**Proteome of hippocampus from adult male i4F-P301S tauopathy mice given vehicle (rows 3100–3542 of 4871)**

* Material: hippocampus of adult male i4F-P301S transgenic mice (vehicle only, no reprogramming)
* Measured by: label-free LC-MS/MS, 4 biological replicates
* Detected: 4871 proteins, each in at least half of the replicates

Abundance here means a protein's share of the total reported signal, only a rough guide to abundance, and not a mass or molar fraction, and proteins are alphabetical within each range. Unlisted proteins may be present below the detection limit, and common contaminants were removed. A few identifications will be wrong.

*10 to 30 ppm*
gene	protein
Aass	Alpha-aminoadipic semialdehyde synthase, mitochondrial
Abhd3	Phospholipase ABHD3
Actl6a	Actin-like protein 6A
Adcy2	Adenylate cyclase type 2
Adprs	ADP-ribosylhydrolase ARH3
Agps	Alkyldihydroxyacetonephosphate synthase, peroxisomal
Aldh1a2	Retinal dehydrogenase 2
Aldob	Fructose-bisphosphate aldolase B
Als2	Alsin
Ankrd13a	Ankyrin repeat domain-containing protein 13A
Arhgap12	Rho GTPase-activating protein 12
Arhgap25	Rho GTPase-activating protein 25
Arhgap32	Rho GTPase-activating protein 32
Arl6ip1	ADP-ribosylation factor-like protein 6-interacting protein 1
Asphd2	Aspartate beta-hydroxylase domain-containing protein 2
Atm	Serine-protein kinase ATM
Atp1a4	Sodium/potassium-transporting ATPase subunit alpha-4
Bcas2	Pre-mRNA-splicing factor SPF27
Becn1	Beclin-1
Ca8	Carbonic anhydrase-related protein
Cacng3	Voltage-dependent calcium channel gamma-3 subunit
Casp1	Caspase-1
Cbx5	Chromobox protein homolog 5
Cc2d1b	Coiled-coil and C2 domain-containing protein 1B
Ccdc51	Mitochondrial potassium channel
Cd99l2	CD99 antigen-like protein 2
Cdk5rap3	CDK5 regulatory subunit-associated protein 3
Chat	Choline O-acetyltransferase
Clpx	ATP-dependent clpX-like chaperone, mitochondrial
Cmtm5	CKLF-like MARVEL transmembrane domain-containing protein 5
Cnpy4	Protein canopy homolog 4
Cnr1	Cannabinoid receptor 1
Cntn3	Contactin-3
Coa6	Cytochrome c oxidase assembly factor 6 homolog
Col6a1	Collagen alpha-1(VI) chain
Commd7	COMM domain-containing protein 7
Cpm	Carboxypeptidase M
Crhbp	Corticotropin-releasing factor-binding protein
Cryzl1	Quinone oxidoreductase-like protein 1
Ctsh	Pro-cathepsin H
Cul4b	Cullin-4B
Cyth1	Cytohesin-1
Daglb	Diacylglycerol lipase-beta
Ddx46	Probable ATP-dependent RNA helicase DDX46
Derl1	Derlin-1
Dguok	Deoxyguanosine kinase, mitochondrial
Doc2a	Double C2-like domain-containing protein alpha
Drap1	Dr1-associated corepressor
Efnb2	Ephrin-B2
Eif2a	Eukaryotic translation initiation factor 2A
Elp4	Elongator complex protein 4
Emc4	ER membrane protein complex subunit 4
Enpp5	Ectonucleotide pyrophosphatase/phosphodiesterase family member 5
Eny2	Transcription and mRNA export factor ENY2
Erap1	Endoplasmic reticulum aminopeptidase 1
Erlec1	Endoplasmic reticulum lectin 1
Eva1a	Protein eva-1 homolog A
F13a1	Coagulation factor XIII A chain
F3	Tissue factor
Faf2	FAS-associated factor 2
Faim	Fas apoptotic inhibitory molecule 1
Fbln5	Fibulin-5
Fbxl15	F-box/LRR-repeat protein 15
Fbxo7	F-box only protein 7
Galc	Galactocerebrosidase
Gar1	H/ACA ribonucleoprotein complex subunit 1
Gca	Grancalcin
Gdpgp1	GDP-D-glucose phosphorylase 1
Gnb5	Guanine nucleotide-binding protein subunit beta-5
GOLGA7B	Golgin subfamily A member 7B
Gpcpd1	Glycerophosphocholine phosphodiesterase GPCPD1
Gprin3	G protein-regulated inducer of neurite outgrowth 3
Gucy1a1	Guanylate cyclase soluble subunit alpha-1
Gys1	Glycogen [starch] synthase, muscle
H1-2	Histone H1.2
Hecw2	E3 ubiquitin-protein ligase HECW2
Hmgb1	High mobility group protein B1
Hmgcs1	Hydroxymethylglutaryl-CoA synthase, cytoplasmic
Ifi44	Interferon-induced protein 44
Iglon5	IgLON family member 5
Igsf11	Immunoglobulin superfamily member 11
Ikbkg	NF-kappa-B essential modulator
Il16	Pro-interleukin-16
Itih3	Inter-alpha-trypsin inhibitor heavy chain H3
Jakmip3	Janus kinase and microtubule-interacting protein 3
Kcnab1	Voltage-gated potassium channel subunit beta-1
Kcnc3	Voltage-gated potassium channel KCNC3
Kcnj3	G protein-activated inward rectifier potassium channel 1
Ksr2	Kinase suppressor of Ras 2
Lrrc20	Leucine-rich repeat-containing protein 20
Lsm14a	Protein LSM14 homolog A
Mapk8	Mitogen-activated protein kinase 8
Mars2	Methionine--tRNA ligase, mitochondrial
Mast3	Microtubule-associated serine/threonine-protein kinase 3
Matk	Megakaryocyte-associated tyrosine-protein kinase
Mbnl1	Muscleblind-like protein 1
Mea1	Male-enhanced antigen 1
Mfge8	Lactadherin
Mindy1	Ubiquitin carboxyl-terminal hydrolase MINDY-1
Mlycd	Malonyl-CoA decarboxylase, mitochondrial
Mocs2	Molybdopterin synthase sulfur carrier subunit
Mogs	Mannosyl-oligosaccharide glucosidase
Mon1a	Vacuolar fusion protein MON1 homolog A
Mrpl17	Large ribosomal subunit protein bL17m
Mrpl22	Large ribosomal subunit protein uL22m
Mrpl38	Large ribosomal subunit protein mL38
Mrpl50	Large ribosomal subunit protein mL50
Mrpl58	Large ribosomal subunit protein mL62
Mrps16	Small ribosomal subunit protein bS16m
Mrps26	Small ribosomal subunit protein mS26
Mrps9	Small ribosomal subunit protein uS9m
Mtmr6	Phosphatidylinositol-3,5-bisphosphate 3-phosphatase MTMR6
Mtr	Methionine synthase
Mycbp	c-Myc-binding protein
Myo1f	Unconventional myosin-If
Naa25	N-alpha-acetyltransferase 25, NatB auxiliary subunit
Ncoa7	Nuclear receptor coactivator 7
Nfkb1	Nuclear factor NF-kappa-B p105 subunit
Npc1	NPC intracellular cholesterol transporter 1
Npdc1	Neural proliferation differentiation and control protein 1
Nrip3	Nuclear receptor-interacting protein 3
Nt5c1a	Cytosolic 5'-nucleotidase 1A
Nt5m	5'(3')-deoxyribonucleotidase, mitochondrial
Ntmt1	N-terminal Xaa-Pro-Lys N-methyltransferase 1
Nucb2	Nucleobindin-2
Nudcd2	NudC domain-containing protein 2
Ostf1	Osteoclast-stimulating factor 1
Pcmtd1	Protein-L-isoaspartate O-methyltransferase domain-containing protein 1
Pdcd4	Programmed cell death protein 4
Pfkfb2	6-phosphofructo-2-kinase/fructose-2,6-bisphosphatase 2
Pgm5	Phosphoglucomutase-like protein 5
Pgs1	CDP-diacylglycerol--glycerol-3-phosphate 3-phosphatidyltransferase, mitochondrial
Pigk	GPI-anchor transamidase
Pik3r1	Phosphatidylinositol 3-kinase regulatory subunit alpha
Pir	Pirin
Plbd2	Putative phospholipase B-like 2
Plek	Pleckstrin
Plg	Plasminogen
Pltp	Phospholipid transfer protein
Plxnc1	Plexin-C1
Plxnd1	Plexin-D1
Poldip3	Polymerase delta-interacting protein 3
Polr2b	DNA-directed RNA polymerase II subunit RPB2
Pon3	Serum paraoxonase/lactonase 3
Ppp1r14a	Protein phosphatase 1 regulatory subunit 14A
Prelp	Prolargin
Prp4k	Serine/threonine-protein kinase PRP4 homolog
Prpf40a	Pre-mRNA-processing factor 40 homolog A
Psme3ip1	PSME3-interacting protein
Ptbp3	Polypyrimidine tract-binding protein 3
Ptk7	Inactive tyrosine-protein kinase 7
Ptp4a2	Protein tyrosine phosphatase type IVA 2
Ptprc	Receptor-type tyrosine-protein phosphatase C
Ptprg	Receptor-type tyrosine-protein phosphatase gamma
Ptrh2	Peptidyl-tRNA hydrolase 2, mitochondrial
Q6PIU9	Uncharacterized protein FLJ45252 homolog
Q8VE95	UPF0598 protein C8orf82 homolog
Q9D7E4	UPF0449 protein C19orf25 homolog
Q9D9H8	Mitochondrial protein C2orf69 homolog
Rab27b	Ras-related protein Rab-27B
Rab31	Ras-related protein Rab-31
Rabgap1l	Rab GTPase-activating protein 1-like
Rasgrf2	Ras-specific guanine nucleotide-releasing factor 2
Rb1cc1	RB1-inducible coiled-coil protein 1
Rcan1	Calcipressin-1
Rnf141	RING finger protein 141
Rpl29	Large ribosomal subunit protein eL29
Rprd1a	Regulation of nuclear pre-mRNA domain-containing protein 1A
Rras2	Ras-related protein R-Ras2
Rufy2	RUN and FYVE domain-containing protein 2
S100a9	Protein S100-A9
S1pr1	Sphingosine 1-phosphate receptor 1
Sar1a	Small COPII coat GTPase SAR1A
Scg5	Neuroendocrine protein 7B2
Sdf2	Stromal cell-derived factor 2
Sdhd	Succinate dehydrogenase [ubiquinone] cytochrome b small subunit, mitochondrial
Sdsl	Serine dehydratase-like
Sel1l	Protein sel-1 homolog 1
Serpina1b	Alpha-1-antitrypsin 1-2
Sf3b4	Splicing factor 3B subunit 4
Shc3	SHC-transforming protein 3
Shisa6	Protein shisa-6
Slc7a10	Asc-type amino acid transporter 1
Slitrk1	SLIT and NTRK-like protein 1
Smarca2	SWI/SNF-related matrix-associated actin-dependent regulator of chromatin subfamily A member 2
Smarcd1	SWI/SNF-related matrix-associated actin-dependent regulator of chromatin subfamily D member 1
Smim20	Small integral membrane protein 20
Smu1	WD40 repeat-containing protein SMU1
Snrk	SNF-related serine/threonine-protein kinase
Snx9	Sorting nexin-9
Sorcs3	VPS10 domain-containing receptor SorCS3
Spcs2	Signal peptidase complex subunit 2
Srrm1	Serine/arginine repetitive matrix protein 1
Synpo2	Synaptopodin-2
Tamm41	Phosphatidate cytidylyltransferase, mitochondrial
Tapt1	Transmembrane anterior posterior transformation protein 1
Tecpr1	Tectonin beta-propeller repeat-containing protein 1
Tesc	Calcineurin B homologous protein 3
Tex2	Testis-expressed protein 2
Tgtp2	T-cell-specific guanine nucleotide triphosphate-binding protein 2
Them6	Protein THEM6
Tiam2	Rho guanine nucleotide exchange factor TIAM2
Tmed4	Transmembrane emp24 domain-containing protein 4
Tmem121b	Transmembrane protein 121B
Tmem50b	Transmembrane protein 50B
Tomm40l	Mitochondrial import receptor subunit TOM40B
Tpd52	Tumor protein D52
Tpm2	Tropomyosin beta chain
Tpp2	Tripeptidyl-peptidase 2
Trappc14	Trafficking protein particle complex subunit 14
Tstd3	Thiosulfate sulfurtransferase/rhodanese-like domain-containing protein 3
Ttc19	Tetratricopeptide repeat protein 19, mitochondrial
Ttc9	Tetratricopeptide repeat protein 9A
Ttc9c	Tetratricopeptide repeat protein 9C
Txndc9	Thioredoxin domain-containing protein 9
Ubash3b	Ubiquitin-associated and SH3 domain-containing protein B
Vma22	Vacuolar ATPase assembly protein VMA22
Vps16	Vacuolar protein sorting-associated protein 16 homolog
Vps52	Vacuolar protein sorting-associated protein 52 homolog
Vps53	Vacuolar protein sorting-associated protein 53 homolog
Wdr20	WD repeat-containing protein 20
Wdr45b	WD repeat domain phosphoinositide-interacting protein 3
Wdr5	WD repeat-containing protein 5
Yrdc	Threonylcarbamoyl-AMP synthase
Zbtb18	Zinc finger and BTB domain-containing protein 18

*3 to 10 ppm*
gene name	protein name
Aagab	Alpha- and gamma-adaptin-binding protein p34
Abi3	ABI gene family member 3
Ace	Angiotensin-converting enzyme
Acin1	Apoptotic chromatin condensation inducer in the nucleus
Acox3	Peroxisomal acyl-coenzyme A oxidase 3
Acp2	Lysosomal acid phosphatase
Acsl5	Long-chain-fatty-acid--CoA ligase 5
Adcy1	Adenylate cyclase type 1
Aftph	Aftiphilin
Agpat5	1-acyl-sn-glycerol-3-phosphate acyltransferase epsilon
Aimp2	Aminoacyl tRNA synthase complex-interacting multifunctional protein 2
Akr1b8	Aldose reductase-related protein 2
Akt2	RAC-beta serine/threonine-protein kinase
Ankib1	Ankyrin repeat and IBR domain-containing protein 1
Anxa1	Annexin A1
Apbb1ip	Amyloid beta A4 precursor protein-binding family B member 1-interacting protein
Apob	Apolipoprotein B-100
Arfgap3	ADP-ribosylation factor GTPase-activating protein 3
Arid1b	AT-rich interactive domain-containing protein 1B
Armt1	Damage-control phosphatase ARMT1
Asap2	Arf-GAP with SH3 domain, ANK repeat and PH domain-containing protein 2
Atrn	Attractin
Atrx	Transcriptional regulator ATRX
Babam2	BRISC and BRCA1-A complex member 2
Bad	Bcl2-associated agonist of cell death
Bckdk	Branched-chain alpha-ketoacid dehydrogenase kinase
Bin2	Bridging integrator 2
Brox	BRO1 domain-containing protein BROX
Ca7	Carbonic anhydrase 7
Cacng2	Voltage-dependent calcium channel gamma-2 subunit
Cars1	Cysteine--tRNA ligase, cytoplasmic
Cavin2	Caveolae-associated protein 2
Cd34	Hematopoietic progenitor cell antigen CD34
Chga	Chromogranin-A
Chrm1	Muscarinic acetylcholine receptor M1
Ciao1	Probable cytosolic iron-sulfur protein assembly protein CIAO1
Cnot3	CCR4-NOT transcription complex subunit 3
Cnot9	CCR4-NOT transcription complex subunit 9
Cntf	Ciliary neurotrophic factor
Cntnap4	Contactin-associated protein-like 4
Col18a1	Collagen alpha-1(XVIII) chain
Col4a1	Collagen alpha-1(IV) chain
Commd8	COMM domain-containing protein 8
Cpne5	Copine-5
Cpsf3	Cleavage and polyadenylation specificity factor subunit 3
Cracd	Capping protein-inhibiting regulator of actin dynamics
Cutc	Copper homeostasis protein cutC homolog
Cwc27	Spliceosome-associated protein CWC27 homolog
Cx3cl1	Fractalkine
Dab1	Disabled homolog 1
Ddx3y	ATP-dependent RNA helicase DDX3Y
Dennd1a	DENN domain-containing protein 1A
Dgkd	Diacylglycerol kinase delta
Dhcr7	7-dehydrocholesterol reductase
Dnajc19	Mitochondrial import inner membrane translocase subunit TIM14
Dock2	Dedicator of cytokinesis protein 2
Dst	Dystonin
Eef1e1	Eukaryotic translation elongation factor 1 epsilon-1
Efemp1	EGF-containing fibulin-like extracellular matrix protein 1
Eif3m	Eukaryotic translation initiation factor 3 subunit M
Ermp1	Endoplasmic reticulum metallopeptidase 1
Exoc6	Exocyst complex component 6
Exosc8	Exosome complex component RRP43
Extl2	Exostosin-like 2
Fam107a	Actin-associated protein FAM107A
Fam234a	Protein FAM234A
Fdx1	Adrenodoxin, mitochondrial
Ftl1	Ferritin light chain 1
Gatad2b	Transcriptional repressor p66-beta
Gfus	GDP-L-fucose synthase
Ghitm	Growth hormone-inducible transmembrane protein
Gjc3	Gap junction gamma-3 protein
Glmn	Glomulin
Golga5	Golgin subfamily A member 5
Golph3	Golgi phosphoprotein 3
Gstm2	Glutathione S-transferase Mu 2
Gtf2f1	General transcription factor IIF subunit 1
H2-D1	H-2 class I histocompatibility antigen, D-B alpha chain
Haghl	Hydroxyacylglutathione hydrolase-like protein
Hddc3	Guanosine-3',5'-bis(diphosphate) 3'-pyrophosphohydrolase MESH1
Hexim1	Protein HEXIM1
Hmgcs2	Hydroxymethylglutaryl-CoA synthase, mitochondrial
Hmgn5	High mobility group nucleosome-binding domain-containing protein 5
Hnrnpd	Heterogeneous nuclear ribonucleoprotein D0
Hspa14	Heat shock 70 kDa protein 14
Hspb8	Heat shock protein beta-8
Idi1	Isopentenyl-diphosphate Delta-isomerase 1
Ids	Iduronate 2-sulfatase
Impdh2	Inosine-5'-monophosphate dehydrogenase 2
Inpp5f	Phosphatidylinositide phosphatase SAC2
Iqcb1	IQ calmodulin-binding motif-containing protein 1
Islr2	Immunoglobulin superfamily containing leucine-rich repeat protein 2
Itih2	Inter-alpha-trypsin inhibitor heavy chain H2
Jph3	Junctophilin-3
Jpt2	Jupiter microtubule associated homolog 2
Kcna2	Potassium voltage-gated channel subfamily A member 2
Kcnj4	Inward rectifier potassium channel 4
Klhl26	Kelch-like protein 26
Larp7	La-related protein 7
Lgals9	Galectin-9
Lgmn	Legumain
Lmcd1	LIM and cysteine-rich domains protein 1
Lpcat4	Lysophospholipid acyltransferase LPCAT4
Lrrfip2	Leucine-rich repeat flightless-interacting protein 2
Lyz2	Lysozyme C-2
Maip1	m-AAA protease-interacting protein 1, mitochondrial
Mipep	Mitochondrial intermediate peptidase
Mob2	MOB kinase activator 2
Mpdu1	Mannose-P-dolichol utilization defect 1 protein
Mrpl21	Large ribosomal subunit protein bL21m
Mrpl37	Large ribosomal subunit protein mL37
Mrpl41	Large ribosomal subunit protein mL41
Mrpl53	Large ribosomal subunit protein mL53
Mrps30	Large ribosomal subunit protein mL65
Mrps34	Small ribosomal subunit protein mS34
Mrps6	Small ribosomal subunit protein bS6m
Mta3	Metastasis-associated protein MTA3
Mtnd4	NADH-ubiquinone oxidoreductase chain 4
Mtus2	Microtubule-associated tumor suppressor candidate 2 homolog
Myrip	Rab effector MyRIP
Naa10	N-alpha-acetyltransferase 10
Nat8l	N-acetylaspartate synthetase
Ncbp2	Nuclear cap-binding protein subunit 2
Ncf1	Neutrophil cytosol factor 1
Ncs1	Neuronal calcium sensor 1
Ndufaf1	Complex I intermediate-associated protein 30, mitochondrial
Nlgn4l	Neuroligin 4-like
Nrbp1	Nuclear receptor-binding protein
Nup133	Nuclear pore complex protein Nup133
Nup93	Nuclear pore complex protein Nup93
Nxn	Nucleoredoxin
Osbpl11	Oxysterol-binding protein-related protein 11
Pbxip1	Pre-B-cell leukemia transcription factor-interacting protein 1
Pggt1b	Geranylgeranyl transferase type-1 subunit beta
Pik3r2	Phosphatidylinositol 3-kinase regulatory subunit beta
Pla2g15	Lysosomal phospholipase A and acyltransferase
Plch1	1-phosphatidylinositol 4,5-bisphosphate phosphodiesterase eta-1
Pld4	5'-3' exonuclease PLD4
Plgrkt	Plasminogen receptor (KT)
Plscr3	Phospholipid scramblase 3
Plxna2	Plexin-A2
Polr2i	DNA-directed RNA polymerase II subunit RPB9
Psmb10	Proteasome subunit beta type-10
Ptn	Pleiotrophin
Ptpmt1	Phosphatidylglycerophosphatase and protein-tyrosine phosphatase 1
Rab15	Ras-related protein Rab-15
Rab33a	Ras-related protein Rab-33A
Rab33b	Ras-related protein Rab-33B
Rab3ip	Rab-3A-interacting protein
Ralb	Ras-related protein Ral-B
Rapgef4	Rap guanine nucleotide exchange factor 4
Rbbp7	Histone-binding protein RBBP7
Rbm22	Pre-mRNA-splicing factor RBM22
Reep1	Receptor expression-enhancing protein 1
Rgs20	Regulator of G-protein signaling 20
Rhof	Rho-related GTP-binding protein RhoF
Rims3	Regulating synaptic membrane exocytosis protein 3
Rnf114	E3 ubiquitin-protein ligase RNF114
Rp2	Protein XRP2
Rpa3	Replication protein A 14 kDa subunit
Rpl22l1	Ribosomal protein eL22-like 1
Rps6ka3	Ribosomal protein S6 kinase alpha-3
Rptor	Regulatory-associated protein of mTOR
Rtf1	RNA polymerase-associated protein RTF1 homolog
S100a1	Protein S100-A1
Scfd2	Sec1 family domain-containing protein 2
Scpep1	Retinoid-inducible serine carboxypeptidase
Sema4b	Semaphorin-4B
Sema4d	Semaphorin-4D
Serpina1e	Alpha-1-antitrypsin 1-5
Sgpl1	Sphingosine-1-phosphate lyase 1
Shoc2	Leucine-rich repeat protein SHOC-2
Sipa1l2	Signal-induced proliferation-associated 1-like protein 2
Slc25a31	ADP/ATP translocase 4
Slmap	Sarcolemmal membrane-associated protein
Smarcb1	SWI/SNF-related matrix-associated actin-dependent regulator of chromatin subfamily B member 1
Snph	Syntaphilin
Snx32	Sorting nexin-32
Spcs3	Signal peptidase complex subunit 3
Spire1	Protein spire homolog 1
Srp14	Signal recognition particle 14 kDa protein
Srprb	Signal recognition particle receptor subunit beta
Srsf9	Serine/arginine-rich splicing factor 9
Syt7	Synaptotagmin-7
Tax1bp1	Tax1-binding protein 1 homolog
Tbc1d22a	TBC1 domain family member 22A
Tenm1	Teneurin-1
Tgfbi	Transforming growth factor-beta-induced protein ig-h3
Thrsp	Thyroid hormone-inducible hepatic protein
Tmed8	Protein TMED8
Tmem132a	Transmembrane protein 132A
Tmem19	Transmembrane protein 19
Tmem9b	Transmembrane protein 9B
Tnfrsf21	Tumor necrosis factor receptor superfamily member 21
Tnik	Traf2 and NCK-interacting protein kinase
Tpd52l1	Tumor protein D53
Triap1	TP53-regulated inhibitor of apoptosis 1
Trpv2	Transient receptor potential cation channel subfamily V member 2
Ttpal	Alpha-tocopherol transfer protein-like
Tubgcp3	Gamma-tubulin complex component 3
Txn2	Thioredoxin, mitochondrial
Uba7	Ubiquitin-like modifier-activating enzyme 7
Ube2f	NEDD8-conjugating enzyme UBE2F
Ubxn6	UBX domain-containing protein 6
Usp25	Ubiquitin carboxyl-terminal hydrolase 25
Usp32	Ubiquitin carboxyl-terminal hydrolase 32
Uvrag	UV radiation resistance-associated protein
Vps26c	Vacuolar protein sorting-associated protein 26C
Vti1a	Vesicle transport through interaction with t-SNAREs homolog 1A
Vwa1	von Willebrand factor A domain-containing protein 1
Vwf	von Willebrand factor
Xrn2	5'-3' exoribonuclease 2
Yap1	Transcriptional coactivator YAP1
Yme1l1	ATP-dependent zinc metalloprotease YME1L1
Zbtb8os	Protein archease
Zer1	Protein zer-1 homolog
Zfand2b	AN1-type zinc finger protein 2B
Zw10	Centromere/kinetochore protein zw10 homolog